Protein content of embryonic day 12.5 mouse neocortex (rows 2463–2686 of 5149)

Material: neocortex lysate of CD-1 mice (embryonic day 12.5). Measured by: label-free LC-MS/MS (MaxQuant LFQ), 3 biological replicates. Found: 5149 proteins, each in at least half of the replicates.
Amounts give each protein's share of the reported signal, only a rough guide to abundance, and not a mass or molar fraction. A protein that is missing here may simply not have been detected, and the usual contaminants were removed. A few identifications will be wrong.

gene	accession	share (ppm)	seen_in
Cyria	Q8BHZ0	39	3/3
Mob4	Q6PEB6	39	3/3
Ccz1	Q8C1Y8	39	3/3
Ciao1	Q99KN2	39	3/3
Bptf	E9Q6A7	39	3/3
Sox2	P48432	39	3/3
Lamtor2	Q9JHS3	39	3/3
Dpp9	Q8BVG4	39	3/3
Cryzl1	Q921W4	39	3/3
Atp13a1	Q9EPE9	39	3/3
Gmpr2	Q99L27	39	3/3
Exoc1	Q8R3S6	39	3/3
Nop10	Q9CQS2	39	3/3
Lsg1	Q3UM18	39	3/3
Limd2	Q8BGB5	39	3/3
Bcr	Q6PAJ1	39	3/3
Vamp2	P63044	39	3/3
Comt	O88587	38	3/3
Obsl1	D3YYU8	38	3/3
Cdc26	Q99JP4	38	3/3
Ube3c	Q80U95	38	3/3
Rbm7	Q9CQT2	38	3/3
Med14	A2ABV5	38	3/3
Ap3s1	Q9DCR2	38	3/3
Hbb-bh0	P04443	38	3/3
Zmpste24	Q80W54	38	3/3
Ptrh2	Q8R2Y8	38	3/3
Cisd1	Q91WS0	38	3/3
Cul4a	Q3TCH7	38	3/3
Pgrmc2	Q80UU9	38	3/3
Tbc1d17	Q8BYH7	38	3/3
Mcrip1	Q3UGS4	38	3/3
Tmx2	Q9D710	38	3/3
Trim36	Q80WG7	38	3/3
Exoc6b	A6H5Z3	38	3/3
Ppp1r18	Q8BQ30	38	3/3
Pald1	P70261	38	3/3
Ptgfrn	Q9WV91	38	3/3
Bola1	Q9D8S9	38	3/3
Nop16	Q9CPT5	38	2/3
Prom1	O54990	38	3/3
Wdr3	Q8BHB4	38	3/3
Heatr5b	Q8C547	38	3/3
Pik3r4	Q8VD65	38	3/3
Bin1	O08539	38	3/3
Utp6	Q8VCY6	38	3/3
Cacna2d1	O08532	38	3/3
Setd2	E9Q5F9	38	3/3
Med1	Q925J9	38	3/3
Atp5if1	O35143	38	3/3
Exoc4	O35382	38	3/3
Pigs	Q6PD26	38	3/3
Septin6	Q9R1T4	38	3/3
Cfap20	Q8BTU1	38	3/3
Avl9	Q80U56	38	3/3
Zc3h18	Q0P678	37	3/3
Nsa2	Q9CR47	37	3/3
Gins3	Q9CY94	37	3/3
Cetn2	Q9R1K9	37	3/3
Tmem33	Q9CR67	37	3/3
Agap3	Q8VHH5	37	3/3
Ap3m2	Q8R2R9	37	3/3
Ric8a	Q3TIR3	37	3/3
Hpca	P84075	37	3/3
Rraga	Q80X95	37	3/3
Pals2	Q9JLB0	37	3/3
Ftl1	P29391	37	3/3
Gatd1	Q8BFQ8	37	3/3
Tmem263	Q9DAM7	37	3/3
Stn1	Q8K2X3	37	3/3
Yy1/Yy2	Q00899	37	3/3
Seh1l	Q8R2U0	37	3/3
Celsr2	Q9R0M0	37	3/3
Dock1	Q8BUR4	37	3/3
Rrp1b	Q91YK2	37	3/3
Tsfm	Q9CZR8	37	3/3
Islr2	Q5RKR3	37	3/3
Osbp	Q3B7Z2	37	3/3
Nle1	Q8VEJ4	37	3/3
Phf14	Q9D4H9	37	3/3
Mon2	Q80TL7	37	3/3
Vps25	Q9CQ80	37	3/3
Ttc4	Q8R3H9	37	3/3
Ints5	Q8CHT3	37	3/3
Ndufa6	Q9CQZ5	37	3/3
M6pr	P24668	37	3/3
Nacc1	Q7TSZ8	37	3/3
Setd3	Q91WC0	37	3/3
Hip1r	Q9JKY5	37	3/3
Lamp1	P11438	36	2/3
Ints6	Q6PCM2	36	3/3
Eps15	P42567	36	3/3
Unc119b	Q8C4B4	36	3/3
Eif4a2	P10630	36	3/3
Tsen34	Q8BMZ5	36	3/3
Elp4	Q9ER73	36	3/3
Ak3	Q9WTP7	36	3/3
Slc7a5	Q9Z127	36	3/3
Agps	Q8C0I1	36	3/3
Ptpn1	P35821	36	3/3
Atp6v0a1	Q9Z1G4	36	3/3
Polr2g	P62488	36	3/3
Ncor2	Q9WU42	36	3/3
Tbce	Q8CIV8	36	3/3
Chtop	Q9CY57	36	3/3
Pc	Q05920	36	3/3
Gab1	Q9QYY0	36	3/3
Npm3	Q9CPP0	36	3/3
Rhob	P62746	36	3/3
Adar	Q99MU3	36	3/3
Cdc34	Q8CFI2	36	3/3
Mydgf	Q9CPT4	36	3/3
Golga3	A0A0R4J1H6	36	3/3
Wdr47	Q8CGF6	36	3/3
Fgg	Q8VCM7	36	3/3
Emc4	Q9CZX9	36	3/3
Hmgn2	P09602	36	2/3
Amph	Q7TQF7	36	3/3
Fads1	Q920L1	36	3/3
Blvra	Q9CY64	36	3/3
Camk2g	Q923T9	36	3/3
Tceal5	Q8CCT4	36	3/3
Hmox2	O70252	36	3/3
Rab35	Q6PHN9	35	3/3
Agap1	Q8BXK8	35	3/3
Stx7	O70439	35	3/3
Mre11	Q61216	35	3/3
Trmt6	Q8CE96	35	3/3
Ybx3	Q9JKB3	35	3/3
Med12	A2AGH6	35	3/3
Exoc3	Q6KAR6	35	3/3
Camsap1	A2AHC3	35	3/3
Lamtor1	Q9CQ22	35	3/3
Pcyox1l	Q8C7K6	35	3/3
Fsd1	Q7TPM6	35	3/3
Paip2b	Q91W45	35	3/3
Taf15	Q8BQ46	35	3/3
Ncbp3	Q8BZR9	35	3/3
Eif2b3	B1AUN2	35	3/3
Osbpl9	A0A0A6YXH3	35	3/3
Selenoh	Q3UQA7	35	3/3
Sacs	Q9JLC8	35	3/3
R3hdm1	E9Q9Q2	35	2/3
Timm9	Q9WV98	35	3/3
Sos1	Q62245	35	3/3
Ccdc93	Q7TQK5	35	3/3
Sorbs1	Q62417	35	3/3
Gtf2e2	Q9D902	35	3/3
Vps33a	Q9D2N9	35	3/3
Poglut1	Q8BYB9	35	3/3
Rabif	Q91X96	35	3/3
Ccdc50	Q810U5	35	3/3
Ramac	Q9CQY2	35	3/3
Slc12a2	P55012	35	3/3
Dnajc3	Q91YW3	35	3/3
Phf3	B2RQG2	35	3/3
Tsc2	Q61037	35	3/3
Gpm6a	P35802	35	3/3
Chmp7	Q8R1T1	35	3/3
Mrps23	Q8VE22	35	3/3
Uhrf2	Q7TMI3	35	3/3
Nomo1	Q6GQT9	35	3/3
Eif2b1	Q99LC8	35	3/3
Nnt	Q61941	35	3/3
Ddx49	Q4FZF3	35	3/3
Ptp4a2	O70274	35	3/3
Kdm5c	P41230	34	3/3
Jmjd6	Q9ERI5	34	3/3
Homer3	Q99JP6	34	3/3
Prxl2b	Q9DB60	34	3/3
Arhgef12	Q8R4H2	34	3/3
Adprs	Q8CG72	34	3/3
Gmppb	Q8BTZ7	34	3/3
Pxn	Q8VI36	34	3/3
Cfap418	Q3UJP5	34	3/3
Mrpl15	Q9CPR5	34	3/3
Cemip2	Q5FWI3	34	3/3
Qtrt1	Q9JMA2	34	3/3
Dpm1	O70152	34	3/3
Hectd3	Q3U487	34	3/3
Ltn1	Q6A009	34	3/3
Pde6d	O55057	34	3/3
Nifk	Q91VE6	34	3/3
Guk1	Q64520	34	3/3
Pdlim1	O70400	34	3/3
Srpk2	O54781	34	3/3
Nob1	Q8BW10	34	3/3
Supt4h1b/Supt4h1a	Q9Z199	34	3/3
Plekha7	Q3UIL6	34	3/3
Cdc27	A2A6Q5	34	3/3
Anks1a	P59672	34	3/3
Arpp19	P56212	34	3/3
Adpgk	Q8VDL4	34	3/3
Lonp2	Q9DBN5	34	3/3
Hspa13	Q8BM72	34	3/3
Gnpda1	O88958	34	3/3
Stk38	Q91VJ4	34	3/3
Foxg1	Q60987	34	3/3
Mrfap1	Q9CQL7	34	3/3
Nbas	E9Q411	34	3/3
Ppm1e	Q80TL0	34	3/3
Akt1s1	Q9D1F4	34	3/3
Acox1	Q9R0H0	34	3/3
Ranbp9	P69566	34	3/3
Napg	Q9CWZ7	34	3/3
Srcin1	B1AQX9	34	3/3
Mrpl41	Q9CQN7	34	3/3
Vps26a	P40336	34	3/3
Prkcd	P28867	33	3/3
Map2k1	P31938	33	3/3
Ndufa5	Q9CPP6	33	3/3
Mettl1	Q9Z120	33	3/3
Stau2	Q8CJ67	33	3/3
Fam107b	Q3TGF2	33	3/3
Lamtor4	Q8CF66	33	3/3
Plxna1	P70206	33	3/3
Nabp2	Q8R2Y9	33	3/3
Plcb1	Q9Z1B3	33	3/3
Dph6	Q9CQ28	33	3/3
Rabep1	O35551	33	3/3
Clic6	Q8BHB9	33	3/3
Senp3	Q9EP97	33	3/3
Spc24	Q9D083	33	3/3
Ctdp1	Q7TSG2	33	3/3